**Ift57 (Intraflagellar transport protein 57 homolog), Rattus norvegicus [D4A1V1]**

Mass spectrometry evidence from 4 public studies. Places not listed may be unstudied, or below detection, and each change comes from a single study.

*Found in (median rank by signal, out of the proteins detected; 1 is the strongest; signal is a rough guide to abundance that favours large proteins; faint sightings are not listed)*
spermatids [rank 880 of 4200 (1 study)]
spermatocytes [rank 1000 of 4300 (1 study)]
testis [rank 1800 of 5600 (1 study)]
cultured neuronal cells [rank 3400 of 6300 (1 study)]
INS-1E cells [rank 6900 of 10000 (1 study)]

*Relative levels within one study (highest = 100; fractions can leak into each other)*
testis 100